# Magnesium dependent phosphatase 1 (MDP1), Equus caballus [F7AA29]

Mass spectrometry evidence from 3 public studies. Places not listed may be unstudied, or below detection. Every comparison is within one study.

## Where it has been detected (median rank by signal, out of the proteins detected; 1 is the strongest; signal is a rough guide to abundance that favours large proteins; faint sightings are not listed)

- common digital extensor tendon  rank 660 of 3800 (1 study)
- superficial digital flexor tendon  rank 900 of 4600 (1 study)
- deep digital flexor tendon  rank 940 of 3900 (1 study)
- articular cartilage  rank 1200 of 3000 (1 study)
- left ventricle  rank 1600 of 2700 (1 study)

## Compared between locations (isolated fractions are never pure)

- Equus caballus | deep digital flexor tendon vs common digital extensor tendon | 1.6-fold lower (n=19)